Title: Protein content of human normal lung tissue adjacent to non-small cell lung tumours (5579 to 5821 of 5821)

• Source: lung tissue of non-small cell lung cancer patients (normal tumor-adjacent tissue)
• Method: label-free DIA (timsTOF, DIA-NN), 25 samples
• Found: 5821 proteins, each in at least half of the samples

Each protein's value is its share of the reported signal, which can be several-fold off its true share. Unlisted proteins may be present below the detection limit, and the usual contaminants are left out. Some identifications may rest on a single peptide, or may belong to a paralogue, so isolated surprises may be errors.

5579. PPHLN1 [Q8NEY8]: 2.3 ppm, seen in 16 of 25
5580. TYK2 [P29597]: 2.3 ppm, seen in 14 of 25
5581. DGKZ [Q13574]: 2.2 ppm, seen in 17 of 25
5582. TIMMDC1 [Q9NPL8]: 2.2 ppm, seen in 23 of 25
5583. ASNS [P08243]: 2.2 ppm, seen in 14 of 25
5584. SLIT3 [O75094]: 2.2 ppm, seen in 14 of 25
5585. JPH2 [Q9BR39]: 2.2 ppm, seen in 18 of 25
5586. B4GALT7 [Q9UBV7]: 2.2 ppm, seen in 17 of 25
5587. POLR1F [Q3B726]: 2.2 ppm, seen in 23 of 25
5588. TTC7A [Q9ULT0]: 2.2 ppm, seen in 18 of 25
5589. TRMT6 [Q9UJA5]: 2.2 ppm, seen in 14 of 25
5590. IRF5 [Q13568]: 2.2 ppm, seen in 21 of 25
5591. AXL [P30530]: 2.2 ppm, seen in 17 of 25
5592. POLR1B [Q9H9Y6]: 2.2 ppm, seen in 13 of 25
5593. SLC4A1AP [Q9BWU0]: 2.2 ppm, seen in 13 of 25
5594. CDK18 [Q07002]: 2.2 ppm, seen in 16 of 25
5595. AATF [Q9NY61]: 2.2 ppm, seen in 17 of 25
5596. LRRC8A [Q8IWT6]: 2.2 ppm, seen in 15 of 25
5597. YTHDF2 [Q9Y5A9]: 2.2 ppm, seen in 15 of 25
5598. CTH [P32929]: 2.2 ppm, seen in 17 of 25
5599. SNRNP27 [Q8WVK2]: 2.1 ppm, seen in 13 of 25
5600. THBS2 [P35442]: 2.1 ppm, seen in 14 of 25
5601. CDS1 [Q92903]: 2.1 ppm, seen in 19 of 25
5602. HSPB7 [Q9UBY9]: 2.1 ppm, seen in 15 of 25
5603. MFF [Q9GZY8]: 2.1 ppm, seen in 17 of 25
5604. ZAP70 [P43403]: 2.1 ppm, seen in 13 of 25
5605. AMACR [Q9UHK6]: 2.1 ppm, seen in 16 of 25
5606. TMEM168 [Q9H0V1]: 2.1 ppm, seen in 15 of 25
5607. TCEAL4 [Q96EI5]: 2.1 ppm, seen in 21 of 25
5608. POLD3 [Q15054]: 2.1 ppm, seen in 17 of 25
5609. ERBB3 [P21860]: 2.1 ppm, seen in 14 of 25
5610. CEP41 [Q9BYV8]: 2.1 ppm, seen in 23 of 25
5611. HYPK [Q9NX55]: 2.1 ppm, seen in 13 of 25
5612. SYNJ1 [O43426]: 2 ppm, seen in 13 of 25
5613. RBBP6 [Q7Z6E9]: 2 ppm, seen in 22 of 25
5614. SCGB3A2 [Q96PL1]: 2 ppm, seen in 13 of 25
5615. IGKV1D-16 [P01601]: 2 ppm, seen in 14 of 25
5616. MAK16 [Q9BXY0]: 2 ppm, seen in 13 of 25
5617. SRPK1 [Q96SB4]: 2 ppm, seen in 15 of 25
5618. PKP1 [Q13835]: 2 ppm, seen in 14 of 25
5619. GGACT [Q9BVM4]: 2 ppm, seen in 13 of 25
5620. TRBC2/TRBC1 [A0A5B9]: 2 ppm, seen in 15 of 25
5621. PGAP1 [Q75T13]: 2 ppm, seen in 17 of 25
5622. FCHSD2 [O94868]: 2 ppm, seen in 16 of 25
5623. AFAP1 [Q8N556]: 2 ppm, seen in 18 of 25
5624. HPS5 [Q9UPZ3]: 2 ppm, seen in 15 of 25
5625. VILL [O15195]: 2 ppm, seen in 19 of 25
5626. ATG9A [Q7Z3C6]: 2 ppm, seen in 15 of 25
5627. IFT172 [Q9UG01]: 2 ppm, seen in 13 of 25
5628. UTP6 [Q9NYH9]: 2 ppm, seen in 16 of 25
5629. DDHD2 [O94830]: 1.9 ppm, seen in 14 of 25
5630. OSBPL5 [Q9H0X9]: 1.9 ppm, seen in 15 of 25
5631. PPTC7 [Q8NI37]: 1.9 ppm, seen in 20 of 25
5632. DHX35 [Q9H5Z1]: 1.9 ppm, seen in 17 of 25
5633. SLC31A1 [O15431]: 1.9 ppm, seen in 23 of 25
5634. MORF4L2/MORF4L1 [Q15014]: 1.9 ppm, seen in 16 of 25
5635. MRPL14 [Q6P1L8]: 1.9 ppm, seen in 22 of 25
5636. DHRSX [Q8N5I4]: 1.9 ppm, seen in 17 of 25
5637. TMEM9 [Q9P0T7]: 1.9 ppm, seen in 21 of 25
5638. FBXO6 [Q9NRD1]: 1.9 ppm, seen in 14 of 25
5639. NR2C2AP [Q86WQ0]: 1.9 ppm, seen in 23 of 25
5640. SCARF2 [Q96GP6]: 1.9 ppm, seen in 13 of 25
5641. NOC4L [Q9BVI4]: 1.9 ppm, seen in 17 of 25
5642. TMEM254 [Q8TBM7]: 1.9 ppm, seen in 18 of 25
5643. POP1 [Q99575]: 1.9 ppm, seen in 20 of 25
5644. NDUFAF7 [Q7L592]: 1.9 ppm, seen in 13 of 25
5645. TFPI [P10646]: 1.9 ppm, seen in 21 of 25
5646. EBAG9 [O00559]: 1.9 ppm, seen in 16 of 25
5647. NCOR2 [Q9Y618]: 1.8 ppm, seen in 13 of 25
5648. HEATR5A [Q86XA9]: 1.8 ppm, seen in 19 of 25
5649. ZNF428 [Q96B54]: 1.8 ppm, seen in 20 of 25
5650. MAZ [P56270]: 1.8 ppm, seen in 20 of 25
5651. SLC25A30 [Q5SVS4]: 1.8 ppm, seen in 15 of 25
5652. RILPL1 [Q5EBL4]: 1.8 ppm, seen in 24 of 25
5653. NOL6 [Q9H6R4]: 1.8 ppm, seen in 14 of 25
5654. SLC39A7 [Q92504]: 1.8 ppm, seen in 19 of 25
5655. GBP7/GBP4 [Q8N8V2]: 1.8 ppm
5656. LST1 [O00453]: 1.8 ppm, seen in 20 of 25
5657. POF1B [Q8WVV4]: 1.8 ppm, seen in 13 of 25
5658. PILRA [Q9UKJ1]: 1.8 ppm, seen in 14 of 25
5659. HOOK1 [Q9UJC3]: 1.8 ppm, seen in 18 of 25
5660. RPP40 [O75818]: 1.8 ppm, seen in 14 of 25
5661. AKTIP [Q9H8T0]: 1.8 ppm, seen in 16 of 25
5662. KIAA1671 [Q9BY89]: 1.8 ppm, seen in 15 of 25
5663. NFXL1 [Q6ZNB6]: 1.8 ppm, seen in 17 of 25
5664. SMC4 [Q9NTJ3]: 1.8 ppm, seen in 14 of 25
5665. TSPAN31 [Q12999]: 1.7 ppm, seen in 22 of 25
5666. SLC35A1 [P78382]: 1.7 ppm, seen in 24 of 25
5667. SMIM1 [B2RUZ4]: 1.7 ppm, seen in 14 of 25
5668. DNAJC17 [Q9NVM6]: 1.7 ppm, seen in 13 of 25
5669. RPP38 [P78345]: 1.7 ppm, seen in 13 of 25
5670. DDX20 [Q9UHI6]: 1.7 ppm, seen in 13 of 25
5671. PCF11 [O94913]: 1.7 ppm, seen in 14 of 25
5672. PARS2 [Q7L3T8]: 1.7 ppm, seen in 16 of 25
5673. IREB2 [P48200]: 1.7 ppm, seen in 14 of 25
5674. PEG10 [Q86TG7]: 1.7 ppm, seen in 15 of 25
5675. IFT20 [Q8IY31]: 1.7 ppm, seen in 19 of 25
5676. ANKZF1 [Q9H8Y5]: 1.7 ppm, seen in 15 of 25
5677. UXT [Q9UBK9]: 1.6 ppm, seen in 13 of 25
5678. SMAD3 [P84022]: 1.6 ppm, seen in 20 of 25
5679. LMF1 [Q96S06]: 1.6 ppm, seen in 17 of 25
5680. PPP2R5B [Q15173]: 1.6 ppm, seen in 13 of 25
5681. SLC8A1 [P32418]: 1.6 ppm, seen in 17 of 25
5682. ADCY7 [P51828]: 1.6 ppm, seen in 15 of 25
5683. PSME4 [Q14997]: 1.6 ppm, seen in 13 of 25
5684. IGKV1-8 [A0A0C4DH67]: 1.6 ppm, seen in 19 of 25
5685. FAM8A1 [Q9UBU6]: 1.6 ppm, seen in 15 of 25
5686. CNOT6L [Q96LI5]: 1.6 ppm, seen in 13 of 25
5687. POLR3A [O14802]: 1.6 ppm, seen in 14 of 25
5688. INTS4 [Q96HW7]: 1.6 ppm, seen in 14 of 25
5689. FADS2 [O95864]: 1.6 ppm, seen in 13 of 25
5690. LILRB2/LILRB1 [Q8N423]: 1.6 ppm, seen in 20 of 25
5691. HOMER1 [Q86YM7]: 1.5 ppm, seen in 13 of 25
5692. TMCO4 [Q5TGY1]: 1.5 ppm, seen in 14 of 25
5693. GFM2 [Q969S9]: 1.5 ppm, seen in 15 of 25
5694. FUOM [A2VDF0]: 1.5 ppm, seen in 16 of 25
5695. IRS2 [Q9Y4H2]: 1.5 ppm, seen in 15 of 25
5696. TTC39C [Q8N584]: 1.5 ppm, seen in 13 of 25
5697. MDM1 [Q8TC05]: 1.5 ppm, seen in 13 of 25
5698. LRWD1 [Q9UFC0]: 1.5 ppm, seen in 15 of 25
5699. NCOA7 [Q8NI08]: 1.5 ppm, seen in 20 of 25
5700. NLE1 [Q9NVX2]: 1.5 ppm, seen in 13 of 25
5701. MRTFB [Q9ULH7]: 1.5 ppm, seen in 13 of 25
5702. PRORP [O15091]: 1.5 ppm, seen in 16 of 25
5703. PIK3CB [P42338]: 1.5 ppm, seen in 16 of 25
5704. MCUR1 [Q96AQ8]: 1.5 ppm, seen in 22 of 25
5705. PALM3 [A6NDB9]: 1.5 ppm, seen in 19 of 25
5706. DOP1B [Q9Y3R5]: 1.5 ppm, seen in 16 of 25
5707. FGD2 [Q7Z6J4]: 1.5 ppm, seen in 13 of 25
5708. PREPL [Q4J6C6]: 1.5 ppm, seen in 19 of 25
5709. TERF2 [Q15554]: 1.4 ppm, seen in 13 of 25
5710. RALGAPA1 [Q6GYQ0]: 1.4 ppm, seen in 16 of 25
5711. TMEM175 [Q9BSA9]: 1.4 ppm, seen in 23 of 25
5712. FGD3 [Q5JSP0]: 1.4 ppm, seen in 14 of 25
5713. RAB3IP [Q96QF0]: 1.4 ppm, seen in 14 of 25
5714. SLC66A2 [Q8N2U9]: 1.4 ppm, seen in 24 of 25
5715. SCAF8 [Q9UPN6]: 1.4 ppm, seen in 18 of 25
5716. NTHL1 [P78549]: 1.4 ppm, seen in 13 of 25
5717. CXCL16 [Q9H2A7]: 1.4 ppm, seen in 13 of 25
5718. CDC42SE2 [Q9NRR3]: 1.4 ppm, seen in 15 of 25
5719. KIAA0513 [O60268]: 1.4 ppm, seen in 18 of 25
5720. SCAF11 [Q99590]: 1.4 ppm, seen in 15 of 25
5721. HGF [P14210]: 1.4 ppm, seen in 16 of 25
5722. SFXN4 [Q6P4A7]: 1.3 ppm, seen in 18 of 25
5723. GPN1 [Q9HCN4]: 1.3 ppm, seen in 14 of 25
5724. TANK [Q92844]: 1.3 ppm, seen in 21 of 25
5725. PAIP2 [Q9BPZ3]: 1.3 ppm, seen in 19 of 25
5726. TNIP1 [Q15025]: 1.3 ppm, seen in 13 of 25
5727. GTPBP6 [O43824]: 1.3 ppm, seen in 15 of 25
5728. SCAI [Q8N9R8]: 1.3 ppm, seen in 18 of 25
5729. CHCHD7 [Q9BUK0]: 1.3 ppm, seen in 14 of 25
5730. PDRG1 [Q9NUG6]: 1.3 ppm, seen in 19 of 25
5731. SBNO1/SBNO2 [A3KN83]: 1.3 ppm, seen in 21 of 25
5732. ELOVL5 [Q9NYP7]: 1.3 ppm, seen in 13 of 25
5733. CDK7 [P50613]: 1.3 ppm, seen in 17 of 25
5734. RELB [Q01201]: 1.3 ppm, seen in 15 of 25
5735. LRRC41 [Q15345]: 1.3 ppm, seen in 16 of 25
5736. CALCOCO1 [Q9P1Z2]: 1.3 ppm
5737. NEDD1 [Q8NHV4]: 1.3 ppm, seen in 14 of 25
5738. LMBRD2 [Q68DH5]: 1.2 ppm, seen in 16 of 25
5739. SHARPIN [Q9H0F6]: 1.2 ppm, seen in 15 of 25
5740. GPR107 [Q5VW38]: 1.2 ppm, seen in 13 of 25
5741. SERPINE1 [P05121]: 1.2 ppm, seen in 14 of 25
5742. ATF2 [P15336]: 1.2 ppm, seen in 19 of 25
5743. SCYL3 [Q8IZE3]: 1.2 ppm, seen in 13 of 25
5744. LEPROT [O15243]: 1.2 ppm, seen in 23 of 25
5745. MED4 [Q9NPJ6]: 1.2 ppm, seen in 15 of 25
5746. COIL [P38432]: 1.2 ppm, seen in 15 of 25
5747. AS3MT [Q9HBK9]: 1.2 ppm, seen in 13 of 25
5748. SMUG1 [Q53HV7]: 1.2 ppm, seen in 16 of 25
5749. PHAF1 [Q9BSU1]: 1.2 ppm, seen in 14 of 25
5750. MBNL1 [Q9NR56]: 1.2 ppm, seen in 13 of 25
5751. PPP1R14B [Q96C90]: 1.2 ppm, seen in 16 of 25
5752. MRPL42 [Q9Y6G3]: 1.2 ppm, seen in 13 of 25
5753. TCEA3 [O75764]: 1.2 ppm, seen in 13 of 25
5754. GPRIN3 [Q6ZVF9]: 1.2 ppm, seen in 16 of 25
5755. C15orf40 [Q8WUR7]: 1.2 ppm, seen in 13 of 25
5756. PNO1 [Q9NRX1]: 1.1 ppm, seen in 17 of 25
5757. DHX58 [Q96C10]: 1.1 ppm, seen in 16 of 25
5758. SP1 [P08047]: 1.1 ppm, seen in 16 of 25
5759. CLEC5A [Q9NY25]: 1.1 ppm, seen in 13 of 25
5760. CDK2AP1 [O14519]: 1.1 ppm, seen in 16 of 25
5761. CES2 [O00748]: 1.1 ppm, seen in 15 of 25
5762. FAM76B [Q5HYJ3]: 1.1 ppm, seen in 14 of 25
5763. ABL1 [P00519]: 1.1 ppm, seen in 18 of 25
5764. CCDC186 [Q7Z3E2]: 1.1 ppm, seen in 13 of 25
5765. NANP [Q8TBE9]: 1.1 ppm, seen in 17 of 25
5766. SEPHS2 [Q99611]: 1.1 ppm, seen in 16 of 25
5767. DNAJC16 [Q9Y2G8]: 1.1 ppm, seen in 13 of 25
5768. MS4A6A [Q9H2W1]: 1.1 ppm, seen in 18 of 25
5769. CAMSAP3 [Q9P1Y5]: 1.1 ppm, seen in 13 of 25
5770. GPR180 [Q86V85]: 1.1 ppm, seen in 18 of 25
5771. KIF21A [Q7Z4S6]: 1.1 ppm, seen in 15 of 25
5772. UBR2 [Q8IWV8]: 1 ppm, seen in 13 of 25
5773. USP25 [Q9UHP3]: 1 ppm, seen in 15 of 25
5774. VANGL1 [Q8TAA9]: 1 ppm, seen in 15 of 25
5775. IL3RA [P26951]: 1 ppm, seen in 20 of 25
5776. SIGLEC9 [Q9Y336]: 0.99 ppm, seen in 21 of 25
5777. BSPRY [Q5W0U4]: 0.99 ppm, seen in 18 of 25
5778. MORC2 [Q9Y6X9]: 0.97 ppm, seen in 16 of 25
5779. DAPK2 [Q9UIK4]: 0.96 ppm, seen in 15 of 25
5780. LDAF1 [Q96B96]: 0.96 ppm, seen in 13 of 25
5781. BECN1 [Q14457]: 0.95 ppm, seen in 20 of 25
5782. SMG1 [Q96Q15]: 0.95 ppm, seen in 14 of 25
5783. CARD9 [Q9H257]: 0.94 ppm, seen in 13 of 25
5784. CHCHD4 [Q8N4Q1]: 0.93 ppm, seen in 14 of 25
5785. CEP43 [O95684]: 0.93 ppm, seen in 13 of 25
5786. CRACR2B [Q8N4Y2]: 0.92 ppm, seen in 15 of 25
5787. ZDHHC3 [Q9NYG2]: 0.91 ppm, seen in 13 of 25
5788. NRCAM [Q92823]: 0.89 ppm, seen in 13 of 25
5789. PPP1R9A [Q9ULJ8]: 0.85 ppm, seen in 17 of 25
5790. TRIM24 [O15164]: 0.85 ppm, seen in 16 of 25
5791. LRATD2 [Q96KN1]: 0.82 ppm, seen in 13 of 25
5792. RSRC1 [Q96IZ7]: 0.81 ppm, seen in 13 of 25
5793. CEACAM1 [P13688]: 0.8 ppm, seen in 17 of 25
5794. ZMYM2 [Q9UBW7]: 0.8 ppm, seen in 14 of 25
5795. KLF13 [Q9Y2Y9]: 0.78 ppm, seen in 13 of 25
5796. TAF6 [P49848]: 0.77 ppm, seen in 23 of 25
5797. TUBB2B [Q9BVA1]: 0.76 ppm, seen in 15 of 25
5798. TAF5 [Q15542]: 0.74 ppm, seen in 15 of 25
5799. RAI1 [Q7Z5J4]: 0.74 ppm, seen in 13 of 25
5800. WAC [Q9BTA9]: 0.73 ppm, seen in 15 of 25
5801. NUDT15 [Q9NV35]: 0.7 ppm, seen in 17 of 25
5802. KIAA0930 [Q6ICG6]: 0.68 ppm, seen in 14 of 25
5803. NDC1 [Q9BTX1]: 0.68 ppm, seen in 13 of 25
5804. DCUN1D5 [Q9BTE7]: 0.67 ppm, seen in 13 of 25
5805. HMGN3 [Q15651]: 0.65 ppm, seen in 13 of 25
5806. TMPRSS2 [O15393]: 0.58 ppm, seen in 19 of 25
5807. NCOR1 [O75376]: 0.57 ppm, seen in 15 of 25
5808. PPM1H [Q9ULR3]: 0.56 ppm, seen in 15 of 25
5809. C5orf22 [Q49AR2]: 0.52 ppm, seen in 14 of 25
5810. UTP23 [Q9BRU9]: 0.52 ppm, seen in 16 of 25
5811. LRRC17 [Q8N6Y2]: 0.52 ppm, seen in 16 of 25
5812. SIGLEC7 [Q9Y286]: 0.51 ppm, seen in 15 of 25
5813. MACO1 [Q8N5G2]: 0.46 ppm, seen in 13 of 25
5814. SLC7A5 [Q01650]: 0.45 ppm, seen in 13 of 25
5815. MED29 [Q9NX70]: 0.43 ppm, seen in 15 of 25
5816. CNST [Q6PJW8]: 0.43 ppm, seen in 15 of 25
5817. LTB4R [Q15722]: 0.42 ppm, seen in 13 of 25
5818. MBP [P02686]: 0.41 ppm, seen in 18 of 25
5819. RBL2 [Q08999]: 0.39 ppm, seen in 13 of 25
5820. GAL3ST4 [Q96RP7]: 0.35 ppm, seen in 13 of 25
5821. CFAP298 [P57076]: 0.32 ppm, seen in 13 of 25